PF3D7_1458700 Exonuclease V, mitochondrial, putative, Plasmodium falciparum

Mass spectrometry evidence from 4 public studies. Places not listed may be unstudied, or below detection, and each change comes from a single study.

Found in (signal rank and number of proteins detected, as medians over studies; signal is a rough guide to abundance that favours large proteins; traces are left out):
- stage V gametocytes  #840 of 2300 (1 study)
- cultured cells  #2100 of 3800 (2 studies, 2000 to 2200)
- asexual blood stage (Plasmodium falciparum with Homo sapiens)  #3400 of 5900 (1 study)

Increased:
- GD1 knockout vs wild type, day 5 [Plasmodium falciparum gametocytes in cultured human red blood cells]: 1.6-fold (n=5)

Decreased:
- GID1 knockout vs wild type [Plasmodium falciparum parasites in cultured human red blood cells, whole cell lysate]: 1.7-fold (n=5)
- GID2 knockout vs wild type [Plasmodium falciparum parasites in cultured human red blood cells, whole cell lysate]: 1.8-fold (n=5)
- DPL deletion vs wild type, day 12 [Plasmodium falciparum IGP2 gametocytes in cultured human red blood cells]: 1.9-fold (n=4)